# Proteome of Rhizobium etli CFN42 bacteroids from 18-day bean root nodules (rows 1–194 of 1359)

Bacteroids are the differentiated, non-growing form that rhizobia take inside legume root nodules, where they reduce atmospheric nitrogen to ammonia for the plant. These bacteroids were isolated from Phaseolus vulgaris nodules 18 days after inoculation with Rhizobium etli CFN42, around the peak of nitrogen fixation. Whole-cell protein was analysed by LC-MS/MS. Lysines were chemically acetylated before tryptic digestion.

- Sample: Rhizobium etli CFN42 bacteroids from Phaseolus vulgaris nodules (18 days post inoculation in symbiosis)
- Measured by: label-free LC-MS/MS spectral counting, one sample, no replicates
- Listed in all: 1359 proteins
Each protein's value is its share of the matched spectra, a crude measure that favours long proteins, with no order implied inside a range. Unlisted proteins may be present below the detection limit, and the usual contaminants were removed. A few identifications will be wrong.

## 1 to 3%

| gene | name |
| --- | --- |
| GGE57_006107 | Nitrogenase protein alpha chain |

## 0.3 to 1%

| gene name | protein |
| --- | --- |
| atpD | ATP synthase subunit beta |
| bamA | Outer membrane protein assembly factor BamA |
| exoP | non-specific protein-tyrosine kinase |
| fixA | Protein FixA |
| GGE46_005884 | Osmotically-inducible protein OsmY |
| glgP | Alpha-1,4 glucan phosphorylase |
| groEL-1 | Chaperonin GroEL |
| guaB | Inosine-5'-monophosphate dehydrogenase |
| ndvB | Glycosyltransferase protein NdvB |
| nifH | Nitrogenase iron protein |
| NXC12_CH03443 | Phosphatidic acid phosphatase protein |
| NXC12_CH03570 | Probable phosphoketolase |
| pdhA | Pyruvate dehydrogenase E1 component subunit alpha |
| pfp | Pyrophosphate--fructose 6-phosphate 1-phosphotransferase |
| phoU | Phosphate-specific transport system accessory protein PhoU |
| rpoB | DNA-directed RNA polymerase subunit beta |
| rpoC | DNA-directed RNA polymerase subunit beta' |
| sdhA | Succinate dehydrogenase flavoprotein subunit |
| tuf-1 | Elongation factor Tu |

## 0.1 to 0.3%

| symbol | name |
| --- | --- |
| aapJ | General L-amino acid ABC transporter substrate-binding protein AapJ |
| accC | Biotin carboxylase |
| ade-1 | Adenine deaminase |
| aglA | Alpha-glucosidase |
| alaS | Alanine--tRNA ligase |
| argD | Acetylornithine aminotransferase |
| asd | Aspartate-semialdehyde dehydrogenase |
| aspS | Aspartate--tRNA(Asp/Asn) ligase |
| atpA | ATP synthase subunit alpha |
| bfr | Bacterioferritin |
| cbbT | Transketolase |
| clpB | Chaperone protein ClpB |
| clpP-2 | ATP-dependent Clp protease proteolytic subunit |
| clpP-3 | ATP-dependent Clp protease proteolytic subunit |
| dapA-1 | 4-hydroxy-tetrahydrodipicolinate synthase |
| dcp | Peptidyl-dipeptidase Dcp |
| dme | Malic enzyme |
| dnaK | Chaperone protein DnaK |
| dnaN | Beta sliding clamp |
| efp | Elongation factor P |
| ettA | Energy-dependent translational throttle protein EttA |
| fixB | Electron transfer flavoprotein nitrogen fixation protein FixB |
| fixL | Sensor protein FixL |
| frr | Ribosome-recycling factor |
| ftsZ-1 | Cell division protein FtsZ |
| fusA | Elongation factor G |
| gap | Glyceraldehyde-3-phosphate dehydrogenase |
| gatB | Aspartyl/glutamyl-tRNA(Asn/Gln) amidotransferase subunit B |
| gdhB | NAD-specific glutamate dehydrogenase |
| GGE46_000145 | Xaa-Pro aminopeptidase |
| GGE46_000687 | Isocitrate dehydrogenase |
| GGE46_000718 | Adenylosuccinate lyase |
| GGE46_000899 | Peptidyl-prolyl cis-trans isomerase |
| GGE46_000913 | Glutamine synthetase |
| GGE46_000973 | Class 3 adenylate cyclase |
| GGE46_001051 | Pyruvate dehydrogenase E1 component subunit beta |
| GGE46_001778 | Ornithine carbamoyltransferase |
| GGE46_002030 | Aconitate hydratase |
| GGE46_002893 | Glutamate synthase |
| GGE46_002957 | DNA-binding LacI/PurR family transcriptional regulator |
| GGE46_003418 | 30S ribosomal protein S1 |
| GGE46_004121 | Myo-inositol 2-dehydrogenase/D-chiro-inositol 1-dehydrogenase |
| GGE46_004678 | DNA-binding protein HU-beta |
| GGE46_005877 | Nucleotide-binding universal stress UspA family protein |
| GGE46_005902 | Lipocalin-like domain-containing protein |
| GGE46_005903 | FtsP/CotA-like multicopper oxidase with cupredoxin domain |
| GGE46_006008 | Aquaporin Z |
| GGE46_006116 | Nitrogenase molybdenum-iron protein beta chain |
| GGE46_006201 | Glycoside hydrolase |
| glcB | Malate synthase G |
| glgB-2 | 1,4-alpha-glucan branching enzyme GlgB |
| glgX-2 | Glycogen debranching enzyme GlgX 2 |
| gloA | lactoylglutathione lyase |
| gltA-2 | Citrate synthase |
| gyrA | DNA gyrase subunit A |
| gyrB-1 | DNA gyrase subunit B |
| hemC | Porphobilinogen deaminase |
| hflC | Protein HflC |
| hflK | Protein HflK |
| hslU | ATP-dependent protease ATPase subunit HslU |
| ilvE | Branched-chain-amino-acid aminotransferase |
| infB | Translation initiation factor IF-2 |
| lacZ | Beta-D-galactosidase |
| leuA | 2-isopropylmalate synthase |
| leuS | Leucine--tRNA ligase |
| lon | Lon protease |
| lptD | LPS-assembly protein LptD |
| metH | Methionine synthase |
| metK | Methionine adenosyltransferase |
| metZ | O-succinylhomoserine sulfhydrylase |
| murA | UDP-N-acetylglucosamine 1-carboxyvinyltransferase |
| nadE-2 | Glutamine-dependent NAD(+) synthetase |
| ndk | Nucleoside diphosphate kinase |
| nifS | Cysteine desulfurase |
| nifS-1 | Cysteine desulfurase |
| nodT-1 | Nodulation protein NodT 1 |
| ntrC | DNA-binding transcriptional regulator NtrC |
| ntrX | C4-dicarboxylate transport transcriptional regulatory protein DctD |
| nuoD-1 | NADH-quinone oxidoreductase subunit D |
| nuoE-1 | NADH dehydrogenase (Quinone) subunit E 1 |
| nuoG-1 | NADH-quinone oxidoreductase |
| nusA | Transcription termination/antitermination protein NusA |
| NXC12_CH00255 | Ferritin-like protein |
| NXC12_CH00839 | Aldo/keto reductase protein |
| NXC12_CH01232 | Nucleotide triphosphate hydrolase protein |
| NXC12_CH01242 | Probable branched-chain-amino-acid aminotransferase |
| NXC12_CH01396 | Ferredoxin reductase protein |
| NXC12_CH01500 | YicC-like family protein |
| NXC12_CH01545 | exopolyphosphatase |
| NXC12_CH01595 | Tetratricopeptide repeat-containing protein |
| NXC12_CH01648 | Aldo/keto reductase protein |
| NXC12_CH01701 | Acyl-CoA dehydrogenase protein |
| NXC12_CH01724 | NAD-dependent epimerase/dehydratase family protein |
| NXC12_CH01821 | 4-hydroxyphenylpyruvate dioxygenase protein |
| NXC12_CH01896 | DUF2497 domain-containing protein |
| NXC12_CH02311 | DEAD-box ATP-dependent RNA helicase RhpA |
| NXC12_CH02375 | Flagellar biosynthesis protein |
| NXC12_CH02471 | OmpA/MotB family outer membrane protein |
| NXC12_CH02606 | histidine kinase |
| NXC12_CH02622 | NmrA-like family protein |
| NXC12_CH02720 | GGDEF/EAL domain-containing protein |
| NXC12_CH02894 | OmpA/MotB family outer membrane protein |
| NXC12_CH03126 | SH3 domain-containing protein |
| NXC12_CH03282 | Aldehyde dehydrogenase protein |
| NXC12_CH03337 | Polysaccharide pyruvyl transferase protein |
| NXC12_CH03338 | Galactosyl transferase |
| NXC12_CH03355 | Polysaccharide export protein |
| NXC12_CH03634 | Fructose-bisphosphate aldolase |
| NXC12_CH03643 | ABC transporter ATP-binding/permease protein |
| NXC12_CH03679 | Pyruvate kinase |
| NXC12_CH03900 | DUF4167 domain-containing protein |
| NXC12_CH03916 | Parvulin-like PPIase |
| NXC12_CH04124 | Aldo/keto reductase protein |
| NXC12_CH04137 | Thioredoxin |
| NXC12_CH04185 | DNA/RNA helicase domain-containing protein |
| NXC12_CH04218 | aldehyde dehydrogenase (NAD(+)) |
| NXC12_PC00010 | Alpha-2-macroglobulin domain-containing protein |
| NXC12_PC00310 | 5-oxoprolinase (ATP-hydrolyzing) protein |
| NXC12_PC00375 | HlyD family secretion protein |
| NXC12_PD00481 | Cytochrome P450 protein |
| NXC12_PE00080 | Blue-light-activated histidine kinase |
| NXC12_PE00655 | Alpha-mannosidase domain-containing protein |
| O69777 | Peroxiredoxin |
| pal | Peptidoglycan-associated lipoprotein |
| parB | Chromosome partitioning protein ParB |
| pckA | Phosphoenolpyruvate carboxykinase (ATP) |
| pepN | Aminopeptidase N |
| petA | Ubiquinol-cytochrome c reductase iron-sulfur subunit |
| pgi | Glucose-6-phosphate isomerase |
| pgm | phosphoglucomutase (alpha-D-glucose-1,6-bisphosphate-dependent) |
| phnD | Phosphonate ABC transporter substrate-binding protein PhnD |
| phnM-1 | Phosphonate metabolism protein PhnM 1 |
| phoB | Phosphate regulon transcriptional regulatory protein PhoB |
| pip-1 | Proline iminopeptidase |
| pmbA | Protein PmbA |
| pnp | Polyribonucleotide nucleotidyltransferase |
| polA | DNA polymerase I |
| ppk | Polyphosphate kinase |
| pstB | Phosphate ABC transporter ATP-binding protein PstB |
| psuG | Pseudouridine-5'-phosphate glycosidase |
| ptrB | Protease 2 |
| ptsP | phosphoenolpyruvate--protein phosphotransferase |
| putA | Bifunctional protein PutA |
| pyc | Pyruvate carboxylase |
| rkpK | UDP-glucose 6-dehydrogenase |
| rne | Ribonuclease E |
| rplC | Large ribosomal subunit protein uL3 |
| rplS | Large ribosomal subunit protein bL19 |
| rpoA | DNA-directed RNA polymerase subunit alpha |
| rpsB | Small ribosomal subunit protein uS2 |
| rpsG | Small ribosomal subunit protein uS7 |
| secA | Protein translocase subunit SecA |
| secB | Protein-export protein SecB |
| serS | Serine--tRNA ligase |
| smc | Chromosome partition protein Smc |
| soxA-1 | Sarcosine oxidase alpha subunit SoxA 1 |
| ssb | Single-stranded DNA-binding protein |
| sseA | 3-mercaptopyruvate sulfurtransferase |
| ssuD-1 | Alkanesulfonate monooxygenase |
| sucA | 2-oxoglutarate dehydrogenase E1 component |
| tal | Transaldolase |
| tme | NADP-dependent malic enzyme |
| tolB | Tol-Pal system protein TolB |
| trpE(G) | Anthranilate synthase |
| tsf | Elongation factor Ts |
| uxuA | Mannonate dehydratase |
| zwf-1 | Glucose-6-phosphate 1-dehydrogenase |

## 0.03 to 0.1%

| gene name | description |
| --- | --- |
| guaA | GMP synthase [glutamine-hydrolyzing] |
| NXC12_CH00938 | Deacetylase family protein |
| NXC12_CH02901 | Serine-protein kinase PrkA family protein |
| NXC12_CH03046 | Antifreeze protein |
| NXC12_PB00206 | ADP/GDP-polyphosphate phosphotransferase |
| NXC12_PC00358 | Cupin 2 domain-containing protein |
| phbA-1 | Beta-ketothiolase |

Nitrogenase ranks high: the molybdenum-iron protein alpha chain is among the two most abundant proteins, and the beta chain and the iron protein NifH are also high, together with the electron-transfer flavoprotein FixA and the oxygen sensor FixL. The phosphate transport proteins PhoU and PstB also rank high, in line with phosphate demand in the nodule. Peptides were matched only against bacterial sequences, so any plant material carried over from the nodule would not appear in the list.